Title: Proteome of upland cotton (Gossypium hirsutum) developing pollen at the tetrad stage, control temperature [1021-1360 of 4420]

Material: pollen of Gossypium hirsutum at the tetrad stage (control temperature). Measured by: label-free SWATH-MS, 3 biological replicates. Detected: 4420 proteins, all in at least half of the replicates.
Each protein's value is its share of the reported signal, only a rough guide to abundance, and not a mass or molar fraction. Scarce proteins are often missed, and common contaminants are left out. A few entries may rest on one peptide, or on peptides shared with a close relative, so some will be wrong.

Small ribosomal subunit protein uS5 (LOC107889330) [A0A1U8HT40]: 0.017%; PHD finger-like domain-containing protein 5A (LOC107891610) [A0A1U8I119]: 0.017%; phosphomevalonate kinase (LOC107946782) [A0A1U8NG03]: 0.017%; Probable polygalacturonase (LOC107947318) [A0A1U8NHG3]: 0.017%; Glutamate dehydrogenase (LOC107949690) [A0A1U8NPP3]: 0.017%; transaldolase (LOC107920503) [D6N3G8]: 0.017%; Chaperone protein ClpB3, chloroplastic (LOC107888555) [A0A1U8HQ81]: 0.017%; 60S acidic ribosomal protein P2-1 (LOC107953284) [A0A1U8NYI9]: 0.017%; Dirigent protein (LOC107904173) [A0A1U8J6I5]: 0.017%; Protein-L-isoaspartate O-methyltransferase (LOC107887285) [A0A1U8HLN7]: 0.017%; Phospho-2-dehydro-3-deoxyheptonate aldolase (LOC107896529) [A0A1U8IGF6]: 0.017%; Prefoldin subunit 6 (LOC107935883) [A0A1U8MB49]: 0.017%; SH3 domain-containing protein 3 isoform X2 (LOC107961812) [A0A1U8PQJ6]: 0.017%; Outer envelope pore protein 16-3, chloroplastic/mitochondrial (LOC107922523) [A0A1U8L0F3]: 0.017%; Protein OS-9 homolog (LOC107942952) [A0A1U8MZA4]: 0.017%; Probable calcium-binding protein CML27 (LOC107887231) [A0A1U8HU70]: 0.016%; 60S ribosomal protein L7-4-like (LOC107889272) [A0A1U8HSX6]: 0.016%; A0A1U8INB3: 0.016%; GDP-mannose 3,5-epimerase 1 (LOC107899156) [A0A1U8IQD2]: 0.016%; ATP-dependent Clp protease proteolytic subunit (LOC107954366) [A0A1U8P2F5]: 0.016%; Outer envelope pore protein 24A, chloroplastic (LOC107960407) [A0A1U8PM34]: 0.016%; A0A1U8MHT2: 0.016%; Protein MICRORCHIDIA 7 (LOC107946200) [A0A1U8ND89]: 0.016%; A0A1U8MY55: 0.016%; EKC/KEOPS complex subunit Tprkb (LOC107934109) [A0A1U8M8H6]: 0.016%; 26S proteasome regulatory subunit RPN10 (LOC107928005) [A0A1U8LMF2]: 0.016%; 16 kDa phloem protein 1 (LOC107942491) [A0A1U8MXU5]: 0.016%; Chloroplastic import inner membrane translocase subunit HP30-2 (LOC107937272) [A0A1U8MFI8]: 0.016%; DUF642 domain-containing protein (LOC107900759) [A0A1U8IV37]: 0.016%.
RNA helicase (LOC107920144) [A0A1U8KWM3]: 0.016%; NADH dehydrogenase [ubiquinone] 1 alpha subcomplex subunit 13 (LOC107914876) [A0A1U8KEM2]: 0.016%; Guanine nucleotide-binding protein subunit beta-like protein (LOC107953320) [A0A1U8NYP8]: 0.016%; 6,7-dimethyl-8-ribityllumazine synthase (LOC107898667) [A0A1U8ITC2]: 0.016%; MYG1 protein isoform X1 (LOC107947166) [A0A1U8NE04]: 0.016%; argininosuccinate lyase (LOC107917934) [A0A1U8KK70]: 0.016%; Secoisolariciresinol dehydrogenase (LOC107925529) [A0A1U8LAV8]: 0.016%; Ribonuclease P protein subunit p25-like protein isoform X1 (LOC107961265) [A0A1U8PRG7]: 0.016%; Glycine-rich RNA-binding protein RZ1A (LOC107920233) [A0A1U8KS79]: 0.016%; T-complex protein 1 subunit gamma (LOC107914458) [A0A1U8K8P3]: 0.016%; A0A1U8LGR4: 0.016%; Glucosidase II subunit alpha (LOC107923929) [A0A1U8L4R7]: 0.016%; Cytochrome c1-2, heme protein, mitochondrial isoform X1 (LOC107892181) [A0A1U8I379]: 0.016%; Protein TOC75-3, chloroplastic (LOC107942449) [A0A1U8MXP2]: 0.016%; Septum site-determining protein minD homolog, chloroplastic (LOC107917857) [A0A1U8KPR9]: 0.016%; GBF-interacting protein 1 N-terminal domain-containing protein (LOC107905861) [A0A1U8JCT7]: 0.016%; Ras-related protein Rab7 (LOC107927994) [A0A1U8LME1]: 0.016%; A0A1U8M440: 0.016%; A0A1U8MVW5: 0.016%; Acyl carrier protein (LOC107961868) [A0A1U8PQU5]: 0.016%; glucan endo-1,3-beta-D-glucosidase (LOC107947571) [A0A1U8NII7]: 0.016%; Beta-galactosidase (LOC107959265) [A0A1U8PKM5]: 0.016%; Transmembrane emp24 domain-containing protein p24beta2 (LOC107922043) [A0A1U8KY89]: 0.016%; Rubisco accumulation factor 1.1, chloroplastic (LOC107920363) [A0A1U8KSU1]: 0.016%; Calnexin homolog (LOC107953595) [A0A1U8P2J8]: 0.016%; Stress-induced-phosphoprotein 1 (LOC107933098) [A0A1U8M1S0]: 0.016%; 60S ribosomal protein L22-2 (LOC107912370) [A0A1U8K0H0]: 0.016%; ATP citrate synthase (LOC107896593) [A0A1U8ILM1]: 0.016%; Stromal cell-derived factor 2-like protein (LOC107953747) [A0A1U8P2Q2]: 0.016%.
28 kDa heat- and acid-stable phosphoprotein (LOC107948738) [A0A1U8NIH5]: 0.016%; A0A1U8K204: 0.016%; Probable steroid-binding protein 3 (LOC107889815) [A0A1U8HV18]: 0.016%; Adenosine kinase (LOC107904077) [A0A1U8JAZ1]: 0.016%; Probable ATP synthase 24 kDa subunit, mitochondrial (LOC107922592) [A0A1U8L0G6]: 0.016%; Sm-like protein LSM36B (LOC107928430) [A0A1U8LNV9]: 0.015%; A0A1U8PLK4: 0.015%; Small ribosomal subunit protein uS5c (LOC107905792) [A0A1U8JCJ6]: 0.015%; 60S acidic ribosomal protein P0 (LOC107955164) [A0A1U8P582]: 0.015%; Ubiquitin domain-containing protein DSK2a (LOC107925452) [A0A1U8LAK0]: 0.015%; Uncharacterized protein isoform X1 (LOC107925149) [A0A1U8L9D8]: 0.015%; Elicitor-responsive protein 3 isoform X1 (LOC107930037) [A0A1U8LV19]: 0.015%; ATP synthase subunit delta', mitochondrial (LOC107916081) [A0A1U8KE18]: 0.015%; A0A1U8N8M7: 0.015%; Glycerol-3-phosphate acyltransferase, chloroplastic (LOC107942645) [A0A1U8MYF2]: 0.015%; Triosephosphate isomerase, chloroplastic isoform X1 (LOC107916706) [A0A1U8KGF2]: 0.015%; aspartate--tRNA ligase (LOC107930823) [A0A1U8LU50]: 0.015%; 60S ribosomal protein L7-4 (LOC107889153) [A0A1U8HYF8]: 0.015%; non-specific serine/threonine protein kinase (LOC107910224) [A0A1U8JXK0]: 0.015%; glutathione transferase (LOC107905263) [A0A1U8JF61]: 0.015%; A0A1U8P4R8: 0.015%; ERBB-3 BINDING PROTEIN 1 (LOC107891559) [A0A1U8I6P0]: 0.015%; Binding partner of ACD11 1 (LOC107950550) [A0A1U8NQ09]: 0.015%; N-acyl-aliphatic-L-amino acid amidohydrolase (LOC107894009) [A0A1U8I8U8]: 0.015%; Proteasome subunit beta (LOC107928600) [A0A1U8LQ84]: 0.015%; DNA-directed RNA polymerase subunit (LOC107936094) [A0A1U8MBT4]: 0.015%; Glutamate--glyoxylate aminotransferase 2 (LOC107909695) [A0A1U8JRB7]: 0.015%; Fructose-bisphosphate aldolase (LOC107899428) [A0A1U8IW55]: 0.015%; 60S ribosomal protein L28-1 (LOC107916347) [A0A1U8KEX3]: 0.015%.
ATP-dependent Clp protease proteolytic subunit (LOC107953925) [A0A1U8P3E3]: 0.015%; Heterogeneous nuclear ribonucleoprotein 1 (LOC107932764) [A0A1U8M488]: 0.015%; Eukaryotic translation initiation factor 3 subunit H (LOC107903821) [A0A1U8J554]: 0.015%; A0A1U8JGV1: 0.015%; Nuclear-pore anchor isoform X2 (LOC107917884) [A0A1U8KJX3]: 0.015%; SKP1-like protein (GSK1) [J7FXM2]: 0.015%; Ran-binding protein 1 homolog a (LOC107936067) [A0A1U8MBI7]: 0.015%; pyridoxal 5'-phosphate synthase (glutamine hydrolyzing) (LOC107958060) [A0A1U8PDE4]: 0.015%; Guanine nucleotide-binding protein subunit beta-like protein (LOC107899050) [A0A1U8IPZ6]: 0.015%; PHD finger protein ALFIN-LIKE (LOC107905795) [A0A1U8JCJ9]: 0.015%; NifU-like protein 4, mitochondrial (LOC107904366) [A0A1U8J776]: 0.015%; A0A1U8JB23: 0.015%; Small ribosomal subunit protein mS35 mitochondrial conserved domain-containing protein (LOC107920764) [A0A1U8KUG6]: 0.015%; KH domain-containing protein At4g18375-like (LOC107949178) [A0A1U8NN79]: 0.015%; 60S ribosomal protein L9 (LOC107924631) [A0A1U8LB83]: 0.015%; 40S ribosomal protein S8 (LOC107903432) [A0A1U8J9S5]: 0.015%; A0A1U8KBU4: 0.015%; Phosphatidylglycerol/phosphatidylinositol transfer protein DDB_G0282179 (LOC107899410) [A0A1U8IXF3]: 0.015%; UDP-glucose 4,6-dehydratase (LOC107959712) [A0A1U8PJG2]: 0.015%; Thioredoxin-like protein CITRX, chloroplastic (LOC107915285) [A0A1U8KBS4]: 0.015%; Phosphoglycerate mutase-like protein 4 isoform X4 (LOC107913202) [A0A1U8K985]: 0.015%; ATP-dependent Clp protease ATP-binding subunit CLPT1, chloroplastic-like (LOC107892044) [A0A1U8I2M8]: 0.015%; 14-3-3-like protein A (LOC107934234) [A0A1U8M5Q7]: 0.015%; Mavicyanin (LOC107918701) [A0A1U8KMU9]: 0.015%; Protein BOLA2-like (LOC107950584) [A0A1U8NPN1]: 0.015%; Protein transport protein SEC31 homolog B (LOC107929664) [A0A1U8LPZ9]: 0.015%; KH domain-containing protein At4g18375-like (LOC107920179) [A0A1U8KRX6]: 0.015%; Phosphoribosylaminoimidazole-succinocarboxamide synthase, chloroplastic (LOC107905071) [A0A1U8J9X3]: 0.015%; DnaJ protein homolog (LOC107904379) [A0A1U8J798]: 0.015%.
pyridoxal 5'-phosphate synthase (glutamine hydrolyzing) (LOC107899534) [A0A1U8IRP3]: 0.015%; A0A1U8LIZ9: 0.014%; 20 kDa chaperonin, chloroplastic isoform X1 (LOC107961637) [A0A1U8PPS6]: 0.014%; Membrane-associated 30 kDa protein, chloroplastic (LOC107951361) [A0A1U8NV64]: 0.014%; Inosine triphosphate pyrophosphatase (LOC107890586) [A0A1U8HX31]: 0.014%; oxoglutarate dehydrogenase (succinyl-transferring) (LOC107897815) [A0A1U8ISI6]: 0.014%; ABC transporter E family member 2 (LOC107929447) [A0A1U8LP79]: 0.014%; glucose-6-phosphate 1-epimerase (LOC107913084) [A0A1U8K3D8]: 0.014%; 60S ribosomal protein L24 (LOC107908728) [A0A1U8JRU6]: 0.014%; Mitochondrial proton/calcium exchanger protein (LOC107893932) [A0A1U8I8I2]: 0.014%; Ran-binding protein 1 homolog a (LOC107893398) [A0A1U8IC60]: 0.014%; S-(hydroxymethyl)glutathione dehydrogenase (LOC107952741) [A0A1U8NWQ0]: 0.014%; E2 ubiquitin-conjugating enzyme (LOC107948790) [A0A1U8NIQ6]: 0.014%; Elongation factor 1-delta (LOC107913416) [A0A1U8KA11]: 0.014%; A0A1U8PNH1: 0.014%; A0A1U8HQF7: 0.014%; AT-rich interactive domain-containing protein 6 isoform X2 (LOC107949225) [A0A1U8NND4]: 0.014%; Cysteine synthase (LOC107899147) [A0A1U8IWH5]: 0.014%; Ferredoxin-2, mitochondrial (LOC107910960) [A0A1U8JVT3]: 0.014%; Pyruvate kinase (LOC107908997) [A0A1U8JNJ1]: 0.014%; 26S proteasome non-ATPase regulatory subunit 7 homolog A (LOC107891564) [A0A1U8I817]: 0.014%; Pre-mRNA-splicing factor SPF27 homolog isoform X2 (LOC107902058) [A0A1U8J0D9]: 0.014%; OVARIAN TUMOR DOMAIN-containing deubiquitinating enzyme 5 (LOC107947944) [A0A1U8NIX2]: 0.014%; Endoplasmin homolog (LOC107938130) [A0A1U8MIQ7]: 0.014%; histidine--tRNA ligase (LOC107909090) [A0A1U8JNY4]: 0.014%; Lactoylglutathione lyase (LOC107957651) [A0A1U8PBW8]: 0.014%; dihydrolipoyl dehydrogenase (LOC107888950) [A0A1U8HXP6]: 0.014%; Mitochondrial outer membrane protein porin of 34 kDa (LOC107955544) [A0A1U8P6T0]: 0.014%; Probable dolichyl-diphosphooligosaccharide--protein glycosyltransferase subunit 3B (LOC107961968) [A0A1U8PR36]: 0.014%.
Biotin carboxylase (LOC107910621) [A0A1U8K0D7]: 0.014%; Calreticulin (LOC107888331) [A0A1U8HPC9]: 0.014%; Acyl-CoA-binding domain-containing protein 4 (LOC107887632) [A0A1U8HVL3]: 0.014%; COP9 signalosome complex subunit 1 isoform X1 (LOC107957264) [A0A1U8PD71]: 0.014%; Carboxypeptidase (LOC107897120) [A0A1U8IIN8]: 0.014%; Mitochondrial import inner membrane translocase subunit (LOC107886009) [A0A1U8HMR8]: 0.014%; Acireductone dioxygenase (LOC107941618) [A0A1U8MV03]: 0.014%; Glutamine synthetase (GS) [A8WCU8]: 0.014%; Uncharacterized protein At4g28440 (LOC107905806) [A0A1U8JHC6]: 0.014%; Eukaryotic translation initiation factor 2 subunit alpha homolog (LOC107936421) [A0A1U8MGC4]: 0.014%; dihydroxy-acid dehydratase (LOC107927784) [A0A1U8LIG4]: 0.014%; NPL4-like protein 1 (LOC107930150) [A0A1U8LVF3]: 0.014%; Non-specific lipid-transfer protein (FSltp1) [Q9M6B8]: 0.014%; MYG1 protein (LOC107947153) [A0A1U8NDV7]: 0.014%; Probable voltage-gated potassium channel subunit beta (LOC107891954) [A0A1U8I2A6]: 0.014%; A0A1U8KSA8: 0.014%; acetyl-CoA carboxytransferase (LOC107929274) [A0A1U8LNM3]: 0.014%; Protein EMSY-LIKE 1 (LOC107948276) [A0A1U8NK61]: 0.014%; Adenylyl cyclase-associated protein (GhCAP) [Q9ZWM6]: 0.014%; A0A1U8MPM8: 0.014%; Inositol-tetrakisphosphate 1-kinase (LOC107935207) [A0A1U8M8U2]: 0.014%; Acyl-[acyl-carrier-protein] desaturase (LOC107951002) [A0A1U8NTR3]: 0.014%; Peroxisomal fatty acid beta-oxidation multifunctional protein MFP2 isoform X1 (LOC107891859) [A0A1U8I922]: 0.014%; LOW QUALITY PROTEIN: 60S ribosomal protein L27a-3 (LOC107916590) [A0A1U8KFQ5]: 0.014%; NADH dehydrogenase [ubiquinone] 1 beta subcomplex subunit 9 (LOC107928019) [A0A1U8LJ96]: 0.014%; Polyadenylate-binding protein RBP45C (LOC107917799) [A0A1U8KJ90]: 0.014%; A0A1U8JR31: 0.014%; methylmalonate-semialdehyde dehydrogenase (CoA acylating) (LOC107908920) [A0A1U8JSF7]: 0.014%; Probable carboxylesterase SOBER1-like (LOC107905901) [A0A1U8JHN8]: 0.014%.
Elongation factor 1-alpha (EF1A2) [Q3LUM5]: 0.013%; protein-serine/threonine phosphatase (LOC107914252) [A0A1U8KCA4]: 0.013%; Aldehyde dehydrogenase (LOC107922277) [A0A1U8KZ95]: 0.013%; A0A1U8NUM0: 0.013%; Nuclear speckle splicing regulatory protein 1 (LOC107953160) [A0A1U8NY55]: 0.013%; Protein AGENET DOMAIN (AGD)-CONTAINING P1 (LOC107887968) [A0A1U8HNP2]: 0.013%; Glyoxylate/hydroxypyruvate reductase HPR3 (LOC107929297) [A0A1U8LRW7]: 0.013%; Uroporphyrinogen decarboxylase (LOC107904438) [A0A1U8JCA0]: 0.013%; aspartate-semialdehyde dehydrogenase (LOC107920710) [A0A1U8KUB5]: 0.013%; AT-hook motif nuclear-localized protein (LOC107933578) [A0A1U8M6M4]: 0.013%; NifU-like protein 4, mitochondrial (LOC107904186) [A0A1U8JCJ8]: 0.013%; Aspartate aminotransferase-like (LOC107940966) [A0A1U8MWG6]: 0.013%; Transcription factor Pur-alpha 1 isoform X2 (LOC107927126) [A0A1U8LKA5]: 0.013%; Nascent polypeptide-associated complex subunit alpha-like protein 1 (LOC107896221) [A0A1U8IF77]: 0.013%; Protein LURP-one-related 10 (LOC107888145) [A0A1U8HWN7]: 0.013%; DUF4057 domain-containing protein (LOC107911639) [A0A1U8JXK2]: 0.013%; Polyadenylate-binding protein (LOC107917920) [A0A1U8KK47]: 0.013%; S-adenosylmethionine synthase (LOC107931243) [A0A1U8LVF4]: 0.013%; Glutathione reductase (LOC107897752) [A0A1U8ISB5]: 0.013%; Uncharacterized protein At4g28440 (LOC107960076) [A0A1U8PKQ7]: 0.013%; Germin-like protein (LOC107945922) [A0A1U8N9B9]: 0.013%; 6-phosphogluconolactonase (LOC107929572) [A0A1U8LSY9]: 0.013%; Guanine nucleotide-binding protein subunit beta-like protein (LOC107931035) [A0A1U8LUP5]: 0.013%; 6-phosphogluconate dehydrogenase, decarboxylating (LOC107954838) [A0A1U8P4I7]: 0.013%; EF-hand domain-containing protein (LOC107927986) [A0A1U8LN62]: 0.013%; Eukaryotic peptide chain release factor subunit 1-3-like (LOC107949823) [A0A1U8NM35]: 0.013%; Glutathione peroxidase (LOC107962973) [A0A1U8PV70]: 0.013%; CBS domain-containing protein CBSX1, chloroplastic isoform X2 (LOC107931676) [A0A1U8LWZ5]: 0.013%; Delta-1-pyrroline-5-carboxylate dehydrogenase 12A1, mitochondrial (LOC107949839) [A0A1U8NM67]: 0.013%.
Conserved oligomeric Golgi complex subunit 2 (LOC107912887) [A0A1U8K2N9]: 0.013%; apyrase (APY2) [D3Y1I0]: 0.013%; Deoxyuridine 5'-triphosphate nucleotidohydrolase (LOC107960408) [A0A1U8PM16]: 0.013%; Heat shock cognate 70 kDa protein 2 (LOC107958018) [D2D321]: 0.013%; Phospholipase D (PLDalpha) [D4P4U1]: 0.013%; Probable voltage-gated potassium channel subunit beta (LOC107917780) [A0A1U8KJ61]: 0.013%; Eukaryotic translation initiation factor isoform X1 (LOC107958684) [A0A1U8PIH4]: 0.013%; Far upstream element-binding protein 2 (LOC107939038) [A0A1U8MQJ7]: 0.013%; 2-oxoglutarate dehydrogenase, mitochondrial (LOC107926030) [A0A1U8LCF4]: 0.013%; A0A1U8I0U0: 0.013%; Serpin-ZX (LOC107887018) [A0A1U8HKR0]: 0.013%; UTP-monosaccharide-1-phosphate uridylyltransferase (LOC107938693) [A0A1U8MKQ4]: 0.013%; Fatty-acid-binding protein 1 (LOC107936510) [A0A1U8MD09]: 0.013%; A0A1U8LWE1: 0.013%; Yippee domain-containing protein (LOC107937305) [A0A1U8MFV0]: 0.013%; UDP-glucose 6-dehydrogenase (UGD4) [D2WK26]: 0.013%; 10 kDa chaperonin 1, chloroplastic (LOC107929630) [A0A1U8LTQ8]: 0.013%; Proton pump-interactor 1 isoform X2 (LOC107952103) [A0A1U8NXS0]: 0.013%; Xanthoxin dehydrogenase isoform X1 (LOC107933310) [A0A1U8M2F2]: 0.013%; acetylglutamate kinase (LOC107895083) [A0A1U8ICG4]: 0.013%; Serine/threonine-protein phosphatase 2A 55 kDa regulatory subunit B (LOC107958427) [A0A1U8PHL5]: 0.013%; A0A1U8IP17: 0.013%; Phosphoribulokinase (LOC107941387) [A0A1U8MY22]: 0.013%; Fructose-bisphosphate aldolase (LOC107903807) [A0A1U8JB55]: 0.013%; Protein CASP (LOC107892018) [A0A1U8I9L6]: 0.013%; Uncharacterized protein LOC107962310 (LOC107962310) [A0A1U8PSM5]: 0.013%; A0A1U8P7U7: 0.013%; Protein RETICULATA-RELATED 4, chloroplastic (LOC107954295) [A0A1U8P270]: 0.013%; Eukaryotic translation initiation factor 4G isoform X2 (LOC107945584) [A0A1U8NBE0]: 0.013%.
Proteasome subunit alpha type (LOC107906743) [A0A1U8JGF0]: 0.013%; Nascent polypeptide-associated complex subunit alpha-like protein 1 (LOC107935483) [A0A1U8M9R4]: 0.013%; 60S ribosomal protein L18-2 (LOC107927269) [A0A1U8LGP3]: 0.013%; Uncharacterized protein At1g03900 (LOC107952892) [A0A1U8NZR7]: 0.013%; DUF4057 domain-containing protein (LOC107962449) [A0A1U8PT69]: 0.013%; Macrophage migration inhibitory factor homolog (LOC107939691) [A0A1U8MSM6]: 0.013%; Polyadenylate-binding protein (LOC107899510) [A0A1U8IRK5]: 0.013%; A0A1U8MT87: 0.012%; A0A1U8JIK3: 0.012%; Dynamin-related protein 12A isoform X1 (LOC107896456) [A0A1U8IG65]: 0.012%; Short-chain dehydrogenase/reductase (LOC107915704) [A0A1U8KCW6]: 0.012%; protein-serine/threonine phosphatase (LOC107901644) [A0A1U8IYJ6]: 0.012%; Protein-lysine N-methyltransferase LOC107912906 (LOC107912906) [A0A1U8K2J7]: 0.012%; Uncharacterized protein At2g38710 (LOC107904764) [A0A1U8J8T3]: 0.012%; Secoisolariciresinol dehydrogenase (LOC107889577) [A0A1U8HU67]: 0.012%; Elongation factor 2 (LOC107903816) [A0A1U8JB62]: 0.012%; acetyl-CoA carboxytransferase (LOC107945657) [A0A1U8N7Z9]: 0.012%; Bifunctional D-cysteine desulfhydrase/1-aminocyclopropane-1-carboxylate deaminase, mitochondrial (LOC107923938) [A0A1U8L8B9]: 0.012%; Haloacid dehalogenase-like hydrolase domain-containing protein 3 (LOC107900399) [A0A1U8IZX2]: 0.012%; A0A1U8K3B9: 0.012%; Putative ribosomal protein L28 (rpl28) [B9MST4]: 0.012%; Alkaline/neutral invertase (LOC107891383) [A0A1U8I7E4]: 0.012%; Pyruvate dehydrogenase E1 component subunit alpha (LOC107903690) [D2D323]: 0.012%; Mitochondrial adenine nucleotide transporter ADNT1 (LOC107924466) [A0A1U8L746]: 0.012%; Craniofacial development protein 1 (LOC107951588) [A0A1U8NVQ8]: 0.012%; Binding partner of ACD11 1 (LOC107894220) [A0A1U8IA12]: 0.012%; Chaperone protein ClpC1, chloroplastic (LOC107886209) [A0A1U8HQI9]: 0.012%; A0A385CI31: 0.012%; protein-serine/threonine phosphatase (LOC107947254) [A0A1U8NE91]: 0.012%.
60S ribosomal protein L5 isoform X2 (LOC107961561) [A0A1U8PSA4]: 0.012%; Coatomer subunit zeta (LOC107960250) [A0A1U8PLI2]: 0.012%; Uncharacterized protein LOC107901134 (LOC107962757) [A0A1U8PUC1]: 0.012%; Probable cytosolic iron-sulfur protein assembly protein CIAO1 homolog (LOC107928223) [A0A1U8LN63]: 0.012%; 60S ribosomal protein L9 (LOC107912018) [A0A1U8JZ27]: 0.012%; Ubiquitin domain-containing protein DSK2b (LOC107939403) [A0A1U8MRQ0]: 0.012%; Uncharacterized protein isoform X1 (LOC107927239) [A0A1U8LGS5]: 0.012%; Triosephosphate isomerase, chloroplastic (LOC107898584) [A0A1U8IN64]: 0.012%; Uncharacterized protein At5g39570 (LOC107943485) [A0A1U8N4G2]: 0.012%; Transcriptional corepressor LEUNIG_HOMOLOG isoform X1 (LOC107961526) [A0A1U8PPM8]: 0.012%; chitinase (LOC107939407) [A0A1U8MN09]: 0.012%; Ankyrin-1 (LOC107937160) [A0A1U8MIS2]: 0.012%; FAM10 family protein At4g22670 (LOC107895113) [A0A1U8IIX9]: 0.012%; Ubiquitin carboxyl-terminal hydrolase (LOC107926289) [A0A1U8LDC9]: 0.012%; (S)-ureidoglycine aminohydrolase isoform X1 (LOC107946699) [A0A1U8NF77]: 0.012%; Uncharacterized protein (LOC107912776) [A0A1U8K243]: 0.012%; A0A1U8NFU0: 0.012%; RuBisCO large subunit-binding protein subunit alpha (LOC107958560) [A0A1U8PI28]: 0.012%; FAS1 domain-containing protein SELMODRAFT_448915 (LOC107904385) [A0A1U8J7A9]: 0.012%; Spermine synthase (LOC107947253) [A0A1U8NHM8]: 0.012%; Small ribosomal subunit protein mS23 (LOC107942617) [A0A1U8MYC1]: 0.012%; Alpha-amylase (LOC107905564) [A0A1U8JBP3]: 0.012%; Uncharacterized protein isoform X1 (LOC107946216) [A0A1U8NDA1]: 0.012%; A0A1U8IQP3: 0.012%; Ribosomal protein (LOC107943561) [A0A1U8N4P7]: 0.012%; Porphobilinogen deaminase, chloroplastic (LOC107909031) [A0A1U8JNP4]: 0.012%; 26S proteasome regulatory subunit RPN13 (LOC107926275) [A0A1U8LGQ5]: 0.012%; Non-specific lipid transfer protein GPI-anchored 1 (LOC107933394) [A0A1U8M2S5]: 0.012%; Universal stress protein PHOS34 (LOC107894156) [A0A1U8I9H6]: 0.012%.
Heat shock protein 90-5, chloroplastic isoform X1 (LOC107936466) [A0A1U8MCX1]: 0.012%; A0A2L0P0Q0: 0.012%; Sulfurtransferase (LOC107895128) [A0A1U8IIZ3]: 0.012%; glucan endo-1,3-beta-D-glucosidase (LOC107908776) [A0A1U8JMM2]: 0.012%; RNA-binding protein 42 (LOC107926742) [A0A1U8LEZ7]: 0.012%; A0A1U8J3S6: 0.012%; UDP-glycosyltransferase 89B2 (LOC107949764) [A0A1U8NPW1]: 0.012%; ribose-phosphate diphosphokinase (LOC107948609) [A0A1U8NKZ3]: 0.012%; Heat shock cognate protein 80 (LOC107919928) [A0A1U8KQZ7]: 0.012%; Desiccation-related protein PCC13-62 (LOC107917403) [A0A1U8KIG3]: 0.012%; Probable splicing factor 3A subunit 1 (LOC107910675) [A0A1U8JV36]: 0.012%; ATP synthase subunit O, mitochondrial (LOC107945533) [A0A1U8N7X6]: 0.012%; Large ribosomal subunit protein uL4m (LOC107958294) [A0A1U8PH21]: 0.012%; dihydroorotase (LOC107924314) [A0A1U8LAL3]: 0.012%; Aspartate aminotransferase (LOC107931350) [A0A1U8LW26]: 0.012%; Ras-related protein RABF2b (LOC107961815) [A0A1U8PT57]: 0.012%; E2 ubiquitin-conjugating enzyme (LOC121209837) [A0A1U8NEE1]: 0.012%; Phospho-2-dehydro-3-deoxyheptonate aldolase (LOC107920180) [A0A1U8KRX8]: 0.012%; AT-hook motif nuclear-localized protein (LOC107946743) [A0A1U8NFS6]: 0.012%; Elongation factor 2 (LOC107919778) [A0A1U8KQ88]: 0.012%; sulfate adenylyltransferase (LOC107941612) [A0A1U8MV17]: 0.012%; 40S ribosomal protein S11 (LOC107950790) [A0A1U8NQW6]: 0.012%; 40S ribosomal protein S8 (LOC107920570) [A0A1U8KTP2]: 0.011%; Methionine aminopeptidase 2 (LOC107897851) [A0A1U8IR74]: 0.011%; Probable 6-phosphogluconolactonase (LOC107947200) [A0A1U8NHH6]: 0.011%; Inositol-1-monophosphatase (LOC107930396) [A0A1U8LSI4]: 0.011%; Polyadenylate-binding protein (LOC107908893) [A0A1U8JN15]: 0.011%; Multiple organellar RNA editing factor 8, chloroplastic/mitochondrial (LOC107948782) [A0A1U8NLL0]: 0.011%; Peptidyl-prolyl cis-trans isomerase (LOC107928143) [A0A1U8LMX5]: 0.011%.
A0A1U8K950: 0.011%; Nuclear transport factor 2 isoform X3 (LOC107946550) [A0A1U8NEN7]: 0.011%; Ribosomal protein (LOC107933969) [A0A1U8M8C0]: 0.011%; GDSL esterase/lipase LTL1 (LOC107899179) [A0A1U8IQA2]: 0.011%; Uncharacterized protein isoform X1 (LOC107900854) [A0A1U8J0H2]: 0.011%; phosphoglycolate phosphatase (LOC107934292) [A0A1U8M5R7]: 0.011%; A0A1U8N204: 0.011%; GDP-mannose 3,5-epimerase 2 (LOC107936906) [A0A1U8MHV1]: 0.011%; ATPase family AAA domain-containing protein 3-B (LOC107940259) [A0A1U8MUH3]: 0.011%; Pyruvate kinase (LOC107947330) [A0A1U8NHJ3]: 0.011%; GDP-mannose 4,6-dehydratase (LOC107911032) [A0A1U8JVZ7]: 0.011%; Selenoprotein F (LOC107957237) [A0A1U8PD39]: 0.011%; WD-40 repeat-containing protein MSI4 (LOC107937731) [A0A1U8MKQ8]: 0.011%; Chloroplast envelope quinone oxidoreductase homolog (LOC107955391) [A0A1U8P8N8]: 0.011%; DNA-binding protein DDB_G0278111 isoform X3 (LOC107935878) [A0A1U8MAY1]: 0.011%; Probable inactive purple acid phosphatase 29 (LOC107945930) [A0A1U8N909]: 0.011%; Polyadenylate-binding protein 2-like (LOC107950438) [A0A1U8NRS3]: 0.011%; Zinc finger CCCH domain-containing protein 14 (LOC107959332) [A0A1U8PI34]: 0.011%; Eukaryotic translation initiation factor 4B3 (LOC107945045) [A0A1U8N5X0]: 0.011%; Glucose-6-phosphate isomerase (LOC107918028) [A0A1U8KPU1]: 0.011%; PLAT domain-containing protein 3 isoform X1 (LOC107945525) [A0A1U8N7I7]: 0.011%.